== Danio rerio DNA replication licensing factor MCM3 (mcm3) ==

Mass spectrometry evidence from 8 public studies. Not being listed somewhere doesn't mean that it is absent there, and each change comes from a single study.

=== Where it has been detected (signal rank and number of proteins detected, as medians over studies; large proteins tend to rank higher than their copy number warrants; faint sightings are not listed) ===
  testis  no. 470 of 1100 (1 study)
  endothelial cells  no. 700 of 2000 (1 study)
  PAC2 cells  no. 1300 of 6400 (1 study)
  embryo  no. 1200 of 3800 (3 studies, 500 to 2200)
  larval trunk  no. 2000 of 5700 (1 study)
  sperm  no. 2800 of 4700 (1 study)

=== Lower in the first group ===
  zebrafish PAC2 embryonic cell line cultured cells | day 14 (stationary phase) vs day 8 (exponential phase) | 1.7x (n=4)
  zebrafish PAC2 embryonic cell line cultured cells | day 28 (late stationary phase) vs day 4 (early exponential phase) | 4.7x (n=3)
  zebrafish PAC2 embryonic cell line cultured cells | day 18 (early stationary phase) vs day 7 (mid-exponential phase) | 3.6x (n=3)